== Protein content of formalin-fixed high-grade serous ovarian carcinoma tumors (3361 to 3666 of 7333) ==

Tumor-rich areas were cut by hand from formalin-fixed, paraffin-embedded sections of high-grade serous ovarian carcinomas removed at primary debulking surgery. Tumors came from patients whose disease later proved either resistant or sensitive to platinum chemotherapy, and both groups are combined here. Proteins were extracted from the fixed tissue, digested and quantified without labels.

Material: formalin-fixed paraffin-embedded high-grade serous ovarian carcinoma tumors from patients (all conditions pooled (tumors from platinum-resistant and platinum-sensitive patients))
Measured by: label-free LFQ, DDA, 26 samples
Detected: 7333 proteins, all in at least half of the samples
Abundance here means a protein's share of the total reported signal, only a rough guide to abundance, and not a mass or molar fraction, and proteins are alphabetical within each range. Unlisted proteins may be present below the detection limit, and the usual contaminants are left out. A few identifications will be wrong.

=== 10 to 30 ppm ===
symbol	protein
AACS	Acetoacetyl-CoA synthetase
AASDHPPT	L-aminoadipate-semialdehyde dehydrogenase-phosphopantetheinyl transferase
ABCB7	Iron-sulfur clusters transporter ABCB7, mitochondrial
ABCC1	Multidrug resistance-associated protein 1
ABCD1	ATP-binding cassette sub-family D member 1
ACAD10	Acyl-CoA dehydrogenase family member 10
ACTR10	Actin-related protein 10
ADGRE5	Adhesion G protein-coupled receptor E5
ADO	2-aminoethanethiol dioxygenase
AGA	N(4)-(beta-N-acetylglucosaminyl)-L-asparaginase
AGAP3	Arf-GAP with GTPase, ANK repeat and PH domain-containing protein 3
AKR1C3	Aldo-keto reductase family 1 member C3
ALOX5	Polyunsaturated fatty acid 5-lipoxygenase
APOBR	Apolipoprotein B receptor
APOC1	Apolipoprotein C-I
APP	Amyloid-beta precursor protein
ARHGEF12	Rho guanine nucleotide exchange factor 12
ARHGEF18	Rho guanine nucleotide exchange factor 18
ARID1B	AT-rich interactive domain-containing protein 1B
ARIH1	E3 ubiquitin-protein ligase ARIH1
ARL1	ADP-ribosylation factor-like protein 1
ARL6IP4	ADP-ribosylation factor-like protein 6-interacting protein 4
ARMC1	Armadillo repeat-containing protein 1
ARSA	Arylsulfatase A
ATAD2	ATPase family AAA domain-containing protein 2
ATF7IP	Activating transcription factor 7-interacting protein 1
ATG9A	Autophagy-related protein 9A
ATP2C1	Calcium-transporting ATPase type 2C member 1
ATRX	Transcriptional regulator ATRX
AVL9	Late secretory pathway protein AVL9 homolog
BAG5	BAG family molecular chaperone regulator 5
BAIAP2L1	BAR/IMD domain-containing adapter protein 2-like 1
BDH1	D-beta-hydroxybutyrate dehydrogenase, mitochondrial
BOD1L1	Biorientation of chromosomes in cell division protein 1-like 1
BPGM	Bisphosphoglycerate mutase
BTAF1	TATA-binding protein-associated factor 172
C2CD2	C2 domain-containing protein 2
CACNA2D1	Voltage-dependent calcium channel subunit alpha-2/delta-1
CAMK1D	Calcium/calmodulin-dependent protein kinase type 1D
CAMK2G	Calcium/calmodulin-dependent protein kinase type II subunit gamma
CARS2	Probable cysteine--tRNA ligase, mitochondrial
CBS	Cystathionine beta-synthase
CCDC50	Coiled-coil domain-containing protein 50
CCDC80	Coiled-coil domain-containing protein 80
CD81	CD81 antigen
CDK4	Cyclin-dependent kinase 4
CDK9	Cyclin-dependent kinase 9
CELSR1	Cadherin EGF LAG seven-pass G-type receptor 1
CETN2	Centrin-2
CFL2	Cofilin-2
CGGBP1	CGG triplet repeat-binding protein 1
CHCHD5	Coiled-coil-helix-coiled-coil-helix domain-containing protein 5
CHCHD6	MICOS complex subunit MIC25
CHLSN	Protein cholesin
CHP1	Calcineurin B homologous protein 1
CIAO1	Probable cytosolic iron-sulfur protein assembly protein CIAO1
CIAO2B	Cytosolic iron-sulfur assembly component 2B
CIT	Citron Rho-interacting kinase
CLNS1A	Methylosome subunit pICln
CMSS1	Protein CMSS1
CNOT11	CCR4-NOT transcription complex subunit 11
COA4	Cytochrome c oxidase assembly factor 4 homolog, mitochondrial
COG1	Conserved oligomeric Golgi complex subunit 1
COG6	Conserved oligomeric Golgi complex subunit 6
COMMD3-BMI1	Polycomb complex protein BMI-1
COMMD5	COMM domain-containing protein 5
COX17	Cytochrome c oxidase copper chaperone
CTR9	RNA polymerase-associated protein CTR9 homolog
CUL7	Cullin-7
CWF19L1	CWF19-like protein 1
CYBRD1	Plasma membrane ascorbate-dependent reductase CYBRD1
CYP1B1	Cytochrome P450 1B1
CYP20A1	Cytochrome P450 20A1
CYP2S1	Cytochrome P450 2S1
DCUN1D5	DCN1-like protein 5
DDX20	Probable ATP-dependent RNA helicase DDX20
DHTKD1	2-oxoadipate dehydrogenase complex component E1
DHX38	Pre-mRNA-splicing factor ATP-dependent RNA helicase PRP16
DHX57	Putative ATP-dependent RNA helicase DHX57
DHX8	ATP-dependent RNA helicase DHX8
DLGAP4	Disks large-associated protein 4
DNAJB6	DnaJ homolog subfamily B member 6
DNAJC19	Mitochondrial import inner membrane translocase subunit TIM14
DNTTIP2	Deoxynucleotidyltransferase terminal-interacting protein 2
DOCK2	Dedicator of cytokinesis protein 2
EFL1	Elongation factor-like GTPase 1
EGFR	Epidermal growth factor receptor
ELMO2	Engulfment and cell motility protein 2
ENOPH1	Enolase-phosphatase E1
ENPP1	Ectonucleotide pyrophosphatase/phosphodiesterase family member 1
EXOC5	Exocyst complex component 5
EXOSC3	Exosome complex component RRP40
EXOSC4	Exosome complex component RRP41
EXOSC8	Exosome complex component RRP43
FADD	FAS-associated death domain protein
FAM120C	Constitutive coactivator of PPAR-gamma-like protein 2
FNBP1	Formin-binding protein 1
FNDC3A	Fibronectin type-III domain-containing protein 3A
FNDC3B	Fibronectin type III domain-containing protein 3B
GALNT7	N-acetylgalactosaminyltransferase 7
GATD1	Glutamine amidotransferase-like class 1 domain-containing protein 1
GGPS1	Geranylgeranyl pyrophosphate synthase
GGT5	Glutathione hydrolase 5 proenzyme
GNB4	Guanine nucleotide-binding protein subunit beta-4
GOPC	Golgi-associated PDZ and coiled-coil motif-containing protein
GRK2	Beta-adrenergic receptor kinase 1
GSK3B	Glycogen synthase kinase-3 beta
GTF2B	Transcription initiation factor IIB
GTF2H2C/GTF2H2	General transcription factor IIH subunit 2-like protein
H3BN98	40S ribosomal protein S15a
HDAC6	Protein deacetylase HDAC6
HDDC3	Guanosine-3',5'-bis(diphosphate) 3'-pyrophosphohydrolase MESH1
HELZ2	3'-5' exoribonuclease HELZ2
HLTF	Helicase-like transcription factor
HMGCS1	Hydroxymethylglutaryl-CoA synthase, cytoplasmic
HMMR	Hyaluronan mediated motility receptor
HOOK3	Protein Hook homolog 3
HTATIP2	Protein HTATIP2
HYPK	Huntingtin-interacting protein K
IDI1	Isopentenyl-diphosphate Delta-isomerase 1
IFIT5	Interferon-induced protein with tetratricopeptide repeats 5
IGLV3-21	Immunoglobulin lambda variable 3-21
IKBKB	Inhibitor of nuclear factor kappa-B kinase subunit beta
IMP4	U3 small nucleolar ribonucleoprotein protein IMP4
IRF3	Interferon regulatory factor 3
ISG20	Interferon-stimulated gene 20 kDa protein
ITPKB	Inositol-trisphosphate 3-kinase B
ITSN1	Intersectin-1
KAT7	Histone acetyltransferase KAT7
KCNAB2	Voltage-gated potassium channel subunit beta-2
KIDINS220	Kinase D-interacting substrate of 220 kDa
KLC2	Kinesin light chain 2
KMT2C	Histone-lysine N-methyltransferase 2C
KRI1	Protein KRI1 homolog
LAMTOR3	Ragulator complex protein LAMTOR3
LAMTOR4	Ragulator complex protein LAMTOR4
LMF2	Lipase maturation factor 2
LRATD2	Protein LRATD2
LSM12	Protein LSM12
LYPLAL1	Lysophospholipase-like protein 1
MACROD1	ADP-ribose glycohydrolase MACROD1
MAD1L1	Mitotic spindle assembly checkpoint protein MAD1
MAGI1	Membrane-associated guanylate kinase, WW and PDZ domain-containing protein 1
MAP2K4	Dual specificity mitogen-activated protein kinase kinase 4
MAP2K6	Dual specificity mitogen-activated protein kinase kinase 6
MARCHF5	E3 ubiquitin-protein ligase MARCHF5
MCAT	Malonyl-CoA-acyl carrier protein transacylase, mitochondrial
MECOM	Histone-lysine N-methyltransferase MECOM
MECR	Enoyl-[acyl-carrier-protein] reductase, mitochondrial
METTL13	eEF1A lysine and N-terminal methyltransferase
METTL26	Methyltransferase-like 26
MFGE8	Lactadherin
MFSD10	Major facilitator superfamily domain-containing protein 10
MGST3	Glutathione S-transferase 3, mitochondrial
MIA2	Melanoma inhibitory activity protein 2
MICAL1	[F-actin]-monooxygenase MICAL1
MICAL2	[F-actin]-monooxygenase MICAL2
MICOS10	MICOS complex subunit MIC10
MIEN1	Migration and invasion enhancer 1
MKRN1	E3 ubiquitin-protein ligase makorin-1
MOSPD2	Motile sperm domain-containing protein 2
MRPL16	Large ribosomal subunit protein uL16m
MRPL22	Large ribosomal subunit protein uL22m
MRPL3	Large ribosomal subunit protein uL3m
MRPL39	Large ribosomal subunit protein mL39
MRPL40	Large ribosomal subunit protein mL40
MRPL41	Large ribosomal subunit protein mL41
MRPL50	Large ribosomal subunit protein mL50
MRPL9	Large ribosomal subunit protein bL9m
MRPS15	Small ribosomal subunit protein uS15m
MRPS18B	Small ribosomal subunit protein mS40
MRPS34	Small ribosomal subunit protein mS34
MRRF	Ribosome-recycling factor, mitochondrial
MT-ATP6	ATP synthase F(0) complex subunit a
MYCBP	c-Myc-binding protein
NADSYN1	Glutamine-dependent NAD(+) synthetase
NCK1	SH2/SH3 adapter protein NCK1
NDC1	Nucleoporin NDC1
NDUFAF4	NADH dehydrogenase [ubiquinone] 1 alpha subcomplex assembly factor 4
NDUFS5	NADH dehydrogenase [ubiquinone] iron-sulfur protein 5
NKRF	NF-kappa-B-repressing factor
NLRX1	NLR family member X1
NMD3	60S ribosomal export protein NMD3
NOC3L	Nucleolar complex protein 3 homolog
NOP16	Nucleolar protein 16
NOP9	Nucleolar protein 9
NQO1	NAD(P)H dehydrogenase [quinone] 1
NUBP1	Cytosolic Fe-S cluster assembly factor NUBP1
NUBP2	Cytosolic Fe-S cluster assembly factor NUBP2
NUDT16L1	Tudor-interacting repair regulator protein
OBSL1	Obscurin-like protein 1
OCRL	Inositol polyphosphate 5-phosphatase OCRL
ORMDL1/ORMDL2	ORM1-like protein 1
OSBPL3	Oxysterol-binding protein-related protein 3
OSBPL8	Oxysterol-binding protein-related protein 8
OXA1L	Mitochondrial inner membrane protein OXA1L
PARS2	Probable proline--tRNA ligase, mitochondrial
PBX2	Pre-B-cell leukemia transcription factor 2
PCM1	Pericentriolar material 1 protein
PDCL3	Phosducin-like protein 3
PDE4DIP	Myomegalin
PFDN4	Prefoldin subunit 4
PGLYRP2	N-acetylmuramoyl-L-alanine amidase
PGM5	Phosphoglucomutase-like protein 5
PHACTR4	Phosphatase and actin regulator 4
PLCG1	1-phosphatidylinositol 4,5-bisphosphate phosphodiesterase gamma-1
PLEKHA5	Pleckstrin homology domain-containing family A member 5
PLEKHS1	Pleckstrin homology domain-containing family S member 1
PLIN1	Perilipin-1
PLIN2	Perilipin-2
PLSCR1	Phospholipid scramblase 1
PLTP	Phospholipid transfer protein
POLE3	DNA polymerase epsilon subunit 3
PPP2R5E	Serine/threonine-protein phosphatase 2A 56 kDa regulatory subunit epsilon isoform
PRCC	Proline-rich protein PRCC
PRPF38A	Pre-mRNA-splicing factor 38A
PRPF38B	Pre-mRNA-splicing factor 38B
PRPSAP1	Phosphoribosyl pyrophosphate synthase-associated protein 1
PSME3IP1	PSME3-interacting protein
PSME4	Proteasome activator complex subunit 4
PWP1	Periodic tryptophan protein 1 homolog
QSOX1	Sulfhydryl oxidase 1
QTRT2	Queuine tRNA-ribosyltransferase accessory subunit 2
RAB22A	Ras-related protein Rab-22A
RAB25	Ras-related protein Rab-25
RAB6B	Ras-related protein Rab-6B
RAB8B	Ras-related protein Rab-8B
RALGAPB	Ral GTPase-activating protein subunit beta
RAP1A	Ras-related protein Rap-1A
RBM34	RNA-binding protein 34
RBM42	RNA-binding protein 42
REEP4	Receptor expression-enhancing protein 4
REPS1	RalBP1-associated Eps domain-containing protein 1
RFX1	MHC class II regulatory factor RFX1
RHPN2	Rhophilin-2
RING1	E3 ubiquitin-protein ligase RING1
RNASEH2A	Ribonuclease H2 subunit A
RNF31	E3 ubiquitin-protein ligase RNF31
RP2	Protein XRP2
RPL7L1	Ribosomal protein uL30-like
RPP30	Ribonuclease P protein subunit p30
RPTOR	Regulatory-associated protein of mTOR
RRAGA/RRAGB	Ras-related GTP-binding protein A
RSRC2	Arginine/serine-rich coiled-coil protein 2
RTF2	Replication termination factor 2
RTKN	Rhotekin
SCLY	Selenocysteine lyase
SEC11A	Signal peptidase complex catalytic subunit SEC11A
SEPHS2	Selenide, water dikinase 2
SERPINB8	Serpin B8
SLC27A1	Long-chain fatty acid transport protein 1
SLC27A3	Long-chain fatty acid transport protein 3
SLC30A7	Zinc transporter 7
SLC35B2	Adenosine 3'-phospho 5'-phosphosulfate transporter 1
SMAD4	Mothers against decapentaplegic homolog 4
SMARCA2	SWI/SNF-related matrix-associated actin-dependent regulator of chromatin subfamily A member 2
SMARCD1	SWI/SNF-related matrix-associated actin-dependent regulator of chromatin subfamily D member 1
SMPDL3B	Acid sphingomyelinase-like phosphodiesterase 3b
SNX4	Sorting nexin-4
SORT1	Sortilin
SPART	Spartin
SPIN1	Spindlin-1
SREK1	Splicing regulatory glutamine/lysine-rich protein 1
SSU72	RNA polymerase II subunit A C-terminal domain phosphatase SSU72
STK38L	Serine/threonine-protein kinase 38-like
SULT1A1/SULT1A2	Sulfotransferase 1A1
SUMF1	Formylglycine-generating enzyme
SURF6	Surfeit locus protein 6
SUSD2	Sushi domain-containing protein 2
SYNJ2	Synaptojanin-2
TACO1	Translational activator of cytochrome c oxidase 1
TAF10	Transcription initiation factor TFIID subunit 10
TBC1D10B	TBC1 domain family member 10B
TCF25	Ribosome quality control complex subunit TCF25
TEAD1	Transcriptional enhancer factor TEF-1
TERF2IP	Telomeric repeat-binding factor 2-interacting protein 1
TGOLN2	Trans-Golgi network integral membrane protein 2
THOC3	THO complex subunit 3
TIGAR	Fructose-2,6-bisphosphatase TIGAR
TIMM8B	Mitochondrial import inner membrane translocase subunit Tim8 B
TMX3	Protein disulfide-isomerase TMX3
TNFAIP8	Tumor necrosis factor alpha-induced protein 8
TRIM21	E3 ubiquitin-protein ligase TRIM21
TRIM33	E3 ubiquitin-protein ligase TRIM33
TRIM47	E3 ubiquitin-protein ligase TRIM47
TRMT1	tRNA (guanine(26)-N(2))-dimethyltransferase
TSR1	Pre-rRNA-processing protein TSR1 homolog
UAP1	UDP-N-acetylhexosamine pyrophosphorylase
UBE2C	Ubiquitin-conjugating enzyme E2 C
UBE3A	Ubiquitin-protein ligase E3A
UTP15	U3 small nucleolar RNA-associated protein 15 homolog
UTP18	U3 small nucleolar RNA-associated protein 18 homolog
VASN	Vasorin
VCAM1	Vascular cell adhesion protein 1
VIRMA	Protein virilizer homolog
VPS28	Vacuolar protein sorting-associated protein 28 homolog
VPS35L	VPS35 endosomal protein-sorting factor-like
VPS4A	Vacuolar protein sorting-associated protein 4A
WAPL	Wings apart-like protein homolog
WAS	Actin nucleation-promoting factor WAS
WDR46	WD repeat-containing protein 46
WDR91	WD repeat-containing protein 91
WIPI2	WD repeat domain phosphoinositide-interacting protein 2
WT1	Wilms tumor protein
ZFYVE19	Abscission/NoCut checkpoint regulator
ZNF22	Zinc finger protein 22